**ADGRL1 – Adhesion G protein-coupled receptor L1, Homo sapiens**

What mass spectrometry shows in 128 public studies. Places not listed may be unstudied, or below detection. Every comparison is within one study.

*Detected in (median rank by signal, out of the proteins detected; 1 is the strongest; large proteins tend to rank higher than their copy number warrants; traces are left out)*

* cerebrospinal fluid — no. 320 of 750 (23 studies, middle half 240 to 440)
* urine — no. 500 of 1300 (10 studies, middle half 370 to 800)
* prefrontal cortex — no. 1300 of 8500 (1 study)
* PEO1 cells — no. 1300 of 6300 (1 study)
* aqueous humor — no. 630 of 1500 (2 studies, 590 to 670)
* white matter — no. 1400 of 6900 (1 study)
* iPSC-derived cortical neurons — no. 1200 of 4600 (1 study)
* amniotic fluid — no. 850 of 1800 (1 study)
* premotor cortex — no. 1200 of 3700 (1 study)
* CA1 region of hippocampus — no. 1500 of 5300 (1 study)
* cortical organoids — no. 1700 of 6100 (1 study)
* OV231 cells — no. 1900 of 7200 (1 study)
* perirhinal cortex — no. 1500 of 4900 (1 study)
* temporal cortex — no. 1500 of 4800 (2 studies, 1300 to 1800)
* hippocampal graft (Homo sapiens with Mus musculus) — no. 2100 of 7600 (1 study)
* D283 Med cells — no. 2300 of 9600 (1 study)
* hippocampus — no. 1600 of 4200 (3 studies, 1500 to 1800)
* entorhinal cortex — no. 1700 of 4800 (1 study)
* OVCAR-3 cells — no. 2100 of 7300 (1 study)
* OV81.2 cells — no. 2300 of 7200 (1 study)
* iPSC-derived dopaminergic neurons — no. 2600 of 8800 (1 study)
* cerebral cortex — no. 2200 of 5500 (4 studies, 1800 to 3200)
* frontal cortex — no. 2100 of 4100 (3 studies, 980 to 3500)
* dentate gyrus — no. 2300 of 4900 (1 study)
* brain organoids (Homo sapiens with Oropouche virus) — no. 2400 of 5200 (1 study)
* substantia nigra — no. 2400 of 5000 (2 studies, 2000 to 2800)
* induced neurons — no. 3100 of 8000 (2 studies, 2900 to 3300)
* middle temporal gyrus — no. 2000 of 3200 (1 study)
* sensorimotor cortex — no. 2100 of 3200 (1 study)
* iPSC-derived neural cells — no. 3400 of 8300 (1 study)
* motor cortex — no. 2000 of 3000 (1 study)
* cerebral organoids — no. 3400 of 7500 (3 studies, 2400 to 4700)
* brain — no. 2900 of 5100 (3 studies, 2400 to 3500)
* cerebellum — no. 2600 of 3800 (1 study)
* medulloblastoma — no. 3900 of 8200 (1 study)
* medulloblastoma tumor — no. 3900 of 8300 (1 study)
* 22Rv1 cells — no. 4000 of 7300 (1 study)
* iPSC-derived neurons — no. 3900 of 6900 (3 studies, 3500 to 4100)
* iPSC-derived endothelial cells — no. 4100 of 6700 (1 study)
* KCNR cells — no. 4700 of 8700 (1 study)
* LNCaP cells — no. 4800 of 8800 (1 study)
* NB1 cells — no. 4900 of 8300 (2 studies, 3700 to 6100)
* SH-SY5Y cells — no. 5300 of 8700 (1 study)
* HEK293 cells — no. 5100 of 8000 (2 studies, 4300 to 5900)
* A2780 cells — no. 4900 of 7300 (1 study)
* MAST109 cells — no. 5400 of 8700 (1 study)
* BE(2)-C cells — no. 5000 of 7400 (1 study)
* Mast97 cells — no. 5500 of 8700 (1 study)
* PC-3 cells — no. 5800 of 9000 (1 study)
* iPSC-derived cardiomyocytes — no. 6500 of 11000 (1 study)
* COR-L24 cells — no. 5900 of 8500 (1 study)
* NCI-H660 cells — no. 6200 of 9500 (1 study)

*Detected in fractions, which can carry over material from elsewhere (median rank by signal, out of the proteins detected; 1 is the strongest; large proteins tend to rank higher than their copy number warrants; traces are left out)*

* T128 cells, cell surface — no. 420 of 2800 (1 study)
* angular gyrus, sarkosyl-insoluble fraction — no. 880 of 7500 (1 study)
* angular gyrus, Sarkosyl-soluble fraction — no. 720 of 4000 (1 study)
* HEK293T cells, extracellular vesicles — no. 600 of 2500 (1 study)
* cerebral cortex, synaptoneurosomes — no. 1400 of 5400 (1 study)
* LS1034 cells, culture medium — no. 1600 of 5700 (1 study)

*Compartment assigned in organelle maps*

* plasma membrane — Flp-In 293 cells, U2OS cells, HEK293 cells, iNeurons

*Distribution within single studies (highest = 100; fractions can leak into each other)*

* soft tissue cancer cell lines 100, autonomic ganglia cancer cell lines 30, ovary cancer cell lines 23, pleura cancer cell lines 22, down to stomach cancer cell lines 13
* HCC1569 cells 100, HCC70 cells 92, BT-549 cells 91, SK-BR-3 cells 85, down to HCC1187 cells 41
* MDA-MB-157 cells 100, T47D cells 85, HCC1419 cells 83, MCF7 cells 81, down to CAL-51 cells 42
* MDA-MB-453 cells 100, HCC1937 cells 80, HCC2157 cells 58, HCC1599 cells 56, down to MDA-MB-231 cells 34
* SEM cells cell surface 100, TOM-1 cells cell surface 92, BV-173 cells cell surface 55, SUP-B15 cells cell surface 37, down to BEL-1 cells cell surface 13
* KARPAS-45 cells 100, ALL-SIL cells 87, Jurkat cells 75, COG-LL-317 cells 71, down to MN-60 cells 14

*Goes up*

* day 43 vs day 0 of differentiation [human cerebral organoids derived from stem cells]: 1.6-fold (n=4)
* day 70 vs day 0 of differentiation [human cerebral organoids derived from stem cells]: 1.9-fold (n=4)
* day 120 vs day 0 of differentiation [human cerebral organoids derived from stem cells]: 1.9-fold (n=4)
* cortical organoids (IDMA medium) vs undifferentiated iPSCs [10-week cortical organoids differentiated from human induced pluripotent stem cells vs human induced pluripotent stem cells (UCLiOO017-A-1 line)]: 24-fold (n=3)
* cortical organoids (BrainPhys medium) vs undifferentiated iPSCs [10-week cortical organoids differentiated from human induced pluripotent stem cells vs human induced pluripotent stem cells (UCLiOO017-A-1 line)]: 8.6-fold (n=3)
* 14 days of differentiation (PBS) vs undifferentiated [human neural stem cells differentiated in culture for 14 days vs human neural stem cells in culture]: quantified only in PBS (n=3)
* Ngn2-induced neurons (18 days) vs hiPSCs [human hiPSC-derived Ngn2-induced neurons vs human hiPSCs]: 2-fold (n=2)
* day 7 of neuronal induction vs undifferentiated iPSCs [human iPSC-derived cells carrying doxycycline-inducible NGN2, cultured feeder-free]: 1.5-fold (n=3)
* day 14 of neuronal induction vs undifferentiated iPSCs [human iPSC-derived cells carrying doxycycline-inducible NGN2, cultured feeder-free]: 2.9-fold (n=3)
* day 14 of neuronal differentiation vs undifferentiated iPSCs [human KOLF2.1J iPSCs differentiated into neurons in culture]: 1.8-fold (n=5)
* day 21 of neuronal differentiation vs undifferentiated iPSCs [human KOLF2.1J iPSCs differentiated into neurons in culture]: 3-fold (n=5)
* day 28 of neuronal differentiation vs undifferentiated iPSCs [human KOLF2.1J iPSCs differentiated into neurons in culture]: 2.6-fold (n=5)
* day 15 of differentiation vs day 0, wild type [human LUHMES cells differentiated towards neurons in culture]: quantified only in WT day 15 (n=3)

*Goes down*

* about 31-33 weeks vs about 26 weeks of gestation [albumin-depleted amniotic fluid from pregnant women]: 1.3-fold (n=7)
* prototypic OROV BeAn infection vs mock [brain organoids derived from human induced pluripotent stem cells]: 1.7-fold (n=3)
* 0.1% blood spike-in vs no blood [cerebrospinal fluid from human donors]: 2.5-fold (n=4)
* auxin-induced UPF1 depletion (24 h) vs DMSO [human HCT116 cells with auxin-inducible degron-tagged UPF1]: 3.3-fold (n=4)
* doxycycline-induced SPG7 E409Q vs uninduced (DMSO) [human HEK cells with inducible His-tagged SPG7]: 2.2-fold (n=5)
* chronic heat stress 39 °C for 4 days vs 37 °C, Hsp90α knockout [human HEK293T cells]: 1.6-fold (n=3)
* MG132 vs DMSO in cysteine-free medium [human HEK293T cells]: 1.5-fold (n=4)
* MLN4924 vs DMSO in cysteine-free medium [human HEK293T cells]: 2-fold (n=4)
* day 1 vs day 0 of neuronal differentiation [H9 human embryonic stem cells differentiating into induced neurons by NGN2 induction]: 1.4-fold (n=2)
* JC polyomavirus infection (day 28) vs mock infection [small extracellular vesicles from the supernatant of human iPSC-derived astrocytes]: 2.5-fold (n=4)
* day 7 of neuronal differentiation vs undifferentiated iPSCs [human KOLF2.1J iPSCs differentiated into neurons in culture]: 1.7-fold (n=5)
* HSV-1 (MOI 0.1, 5 days) vs mock infection [human iPSC-derived (KOLF2.1J) neurons differentiated for 21 days]: 1.8-fold (n=3)
* HSV-1 (MOI 1, 5 days) vs mock infection [human iPSC-derived (KOLF2.1J) neurons differentiated for 21 days]: 2.1-fold (n=3)
* day 4 of differentiation vs day 0 iPSCs [human Ff-I01 iPSCs differentiated into hepatocyte-like cells in 2D culture]: 2.2-fold (n=2)
* day 11 of differentiation vs day 0 iPSCs [human Ff-I01 iPSCs differentiated into hepatocyte-like cells in 2D culture]: 1.9-fold (n=3)
* day 13 of differentiation vs day 0 iPSCs [human Ff-I01 iPSCs differentiated into hepatocyte-like cells in 2D culture]: 2.6-fold (n=3)
* day 21 of differentiation vs day 0 iPSCs [human Ff-I01 iPSCs differentiated into hepatocyte-like cells in 2D culture]: 2.4-fold (n=3)
* 10 nM R1881 vs ethanol vehicle [human LNCaP cells grown in charcoal-stripped serum medium]: 2.1-fold (n=3)
* compound T (48 h) vs DMSO [human LNCaP cells]: 4.1-fold (n=3)
* long-term estrogen-deprived (LTED) vs parental, both serum-starved and unstimulated [human MCF7 breast cancer cells]: quantified only in parental 0 min (n=3)
* compound T (48 h) vs DMSO [human NCI-H660 cells]: 1.9-fold (n=3)
* rosiglitazone vs DMSO (8 days) [in vitro differentiated human SGBS adipocytes]: 1.6-fold (n=3)
* 10 µM TBBPA vs DMSO (8 days) [in vitro differentiated human SGBS adipocytes]: quantified only in DMSO 8 days (n=4)
* 10 µM TCBPA vs DMSO (8 days) [in vitro differentiated human SGBS adipocytes]: quantified only in DMSO 8 days (n=4)
* acidic pH 6.4 vs pH 7.4, both in hypoxia [human SW1222 colorectal cancer cells]: 2.4-fold (n=3)
* CKD stage 3 vs healthy controls [urine of adult people]: 3.9-fold (n=6)
* CKD stage 5 vs healthy controls [urine of adult people]: 5.2-fold (n=6)
* recipients 4 weeks after transplantation vs donors before transplantation [urine of people in living kidney transplantation]: 2-fold (n=23)

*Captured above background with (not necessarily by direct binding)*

* anti-PD-L1 proximity biotinylation pull-down vs IgG1 isotype control [streptavidin pull-downs of surface proximity-biotinylated proteins from human BLM melanoma cells]: 3-fold (n=3)
* Kir2.1 wild-type BioID vs transmembrane control BioID [BirA*-FLAG bait BioID streptavidin pull-downs from human Flp-In T-REx 293 cells]: quantified only in Kir2.1 WT (n=3)
* EPHB6-BirA*-FLAG pull-down vs YFP-BirA*-FLAG control [streptavidin pull-downs from human Flp-In T-REx HEK293 cells expressing BirA* fusion proteins, treated with tetracycline and biotin]: quantified only in EPHB6 bait (n=3)
* biotinylated glycoproteins vs non-biotinylated background, parental cells [cell surface of human 293T cells]: 45-fold (n=4)
* EPHA2-BirA*-FLAG BioID vs YFP-BirA*-FLAG control [streptavidin pull-downs from human HEK293 T-REx cells expressing BirA*-FLAG fusions, induced with tetracycline and treated with biotin]: quantified only in EPHA2 BioID (n=3)
* PRICKLE3 miniTurboID vs miniTurboID alone [streptavidin pull-downs of biotinylated proteins from human HEK293 T-REx cells expressing miniTurboID-V5]: 3.4-fold (n=5)
* StcE E447D pull-down vs unenriched lysate [StcE E447D mucin pull-downs from human K562 leukemia cell lysate vs human K562 leukemia cell lysate]: 230-fold (n=3)
* Ac4GalNAz-labelled pull-down vs vehicle (DMSO) pull-down [streptavidin pull-downs of newly synthesized extracellular matrix proteins from human NCI-H358 lung carcinoma cells grown in decellularized rat lung scaffolds]: quantified only in scaffold Ac4GalNAz (n=3)
* Ac4GalNAz-labelled pull-down vs vehicle (DMSO) pull-down [streptavidin pull-downs of newly synthesized extracellular matrix proteins from human NCI-H358 lung carcinoma cell tumoroids]: quantified only in tumoroid Ac4GalNAz (n=4)
* StcE E447D pull-down vs unenriched lysate [StcE E447D mucin pull-downs from human OVCAR-3 ovarian cancer cell lysate vs human OVCAR-3 ovarian cancer cell lysate]: 240-fold (n=3)
* endocytosed biotinylated capture vs control capture, hypoxia [streptavidin pull-downs from patient-derived glioblastoma culture U3047MG]: quantified only in Endocytosed hypoxia (n=3)
* StcE E447D pull-down vs unenriched lysate [StcE E447D mucin pull-downs from human SK-BR-3 breast cancer cell lysate vs human SK-BR-3 breast cancer cell lysate]: 1400-fold (n=3)

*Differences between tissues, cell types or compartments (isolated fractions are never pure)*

* isolated cerebral vessels vs bulk cortical tissue [cortical brain tissue of healthy adult humans]: 3.5-fold lower (n=4)
* extracellular vesicles vs input CSF [Homo sapiens cerebrospinal fluid]: 5.6-fold lower (n=2, technical repeats)
* HUVECs vs iPSCs [Homo sapiens]: quantified only in iPSC (n=3)

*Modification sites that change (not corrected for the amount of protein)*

* S1129 phosphorylation (O94910): 10% serum (10 min) vs untreated [human MIA PaCa-2 cells]: 8.7-fold higher (n=4)
* S1387 phosphorylation (O94910): 10% serum (10 min) vs untreated [human ML-1 cells]: 3.3-fold lower (n=4)
* S1447 phosphorylation (O94910): 8 days vs 0 min of differentiation [human pluripotent stem cells differentiating into cerebral organoids]: 1.3-fold higher (n=4)
* T1156 phosphorylation (O94910): 10% serum (10 min) vs untreated [human BT-474 cells]: 31-fold lower (n=4)
* T1173 phosphorylation (O94910): 10% serum (10 min) vs untreated [human cardiac myocytes (HCM) in culture]: 4.3-fold lower (n=4)
* T1173 phosphorylation (O94910): 10% serum (10 min) vs untreated [human DLD-1 cells]: 4-fold lower (n=4)
* T1173 phosphorylation (O94910): 10% serum (10 min) vs untreated [human ML-1 cells]: 5.1-fold lower (n=4)
* Y1385 phosphorylation (O94910): 10% serum (10 min) vs untreated [human ML-1 cells]: 1.7-fold higher (n=4)
* Y1385 phosphorylation (O94910): regorafenib, selumetinib, vemurafenib and GDC-0994 combination vs vehicle [human SW620 colorectal carcinoma cells]: 1.5-fold lower (n=2)